## Hex2Cer 18:1;O2/23:1

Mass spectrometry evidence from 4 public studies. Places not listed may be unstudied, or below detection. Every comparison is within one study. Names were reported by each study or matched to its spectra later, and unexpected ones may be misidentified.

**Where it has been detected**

- superior frontal white matter (Homo sapiens)  1 study
- superior parietal grey matter (Homo sapiens)  1 study
- superior parietal white matter (Homo sapiens)  1 study
- A375 cells (Homo sapiens)  1 study
- hippocampus (Homo sapiens)  1 study
- MIA PaCa-2 cells (Homo sapiens)  1 study